Title: Homo sapiens Cytochrome P450 2A6 (CYP2A6)

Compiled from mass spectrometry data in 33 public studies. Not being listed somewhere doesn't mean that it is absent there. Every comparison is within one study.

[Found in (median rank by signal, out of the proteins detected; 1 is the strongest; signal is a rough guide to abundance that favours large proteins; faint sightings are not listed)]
hepatocytes: no. 130 of 4500 (5 studies, 85 to 300)
liver: no. 250 of 4700 (19 studies, middle half 150 to 290)
primary hepatocytes: no. 350 of 4900 (3 studies, 320 to 520)
hepatocyte spheroids: no. 340 of 3100 (2 studies, 180 to 510)
liver microtissues: no. 490 of 1300 (1 study)
metastatic pancreatic ductal adenocarcinoma tumor: no. 1100 of 7000 (1 study)
liver spheroids: no. 800 of 1500 (1 study)
bile duct: no. 1400 of 4600 (1 study)
HepaRG cells: no. 1000 of 2400 (1 study)
small airway: no. 1800 of 2600 (1 study)
lung: no. 5300 of 8800 (1 study)

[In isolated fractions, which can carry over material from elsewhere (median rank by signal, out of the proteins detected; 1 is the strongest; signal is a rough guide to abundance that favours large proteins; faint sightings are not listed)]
liver, microsomes: no. 23 of 3800 (1 study)

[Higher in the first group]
hepatocellular carcinoma vs intrahepatic cholangiocarcinoma on normal liver — fresh-frozen tumour tissue from patients with liver or bile duct cancers — 21× (n=6)
NASH vs healthy liver — liver biopsies from adults — 2.4× (n=4)

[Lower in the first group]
two weeks vs one week in culture, untreated — 3D spheroids of primary human hepatocytes — 1.6× (n=3)
hepatocellular carcinoma tumor vs adjacent non-tumor tissue — liver tissue from patients with hepatocellular carcinoma — 7.1× (n=124)
hepatocellular carcinoma tumor vs matched adjacent non-tumor tissue — liver tissue of hepatocellular carcinoma patients — 9.8× (n=8)
lymphocyte-rich hepatocellular carcinoma vs adjacent normal tissue — formalin-fixed paraffin-embedded liver tissue from patients with hepatocellular carcinoma — 2.8× (n=13)
hepatocellular carcinoma tumor vs adjacent non-tumorous liver — immune cell-depleted cell pellets (tumor, hepatocyte and stromal cells) from liver tissue of patients with hepatocellular carcinoma — 5.2× (n=29)

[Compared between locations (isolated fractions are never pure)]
liver sinusoidal endothelial cells vs hepatocytes — Homo sapiens — quantified only in Hepatocytes (n=3)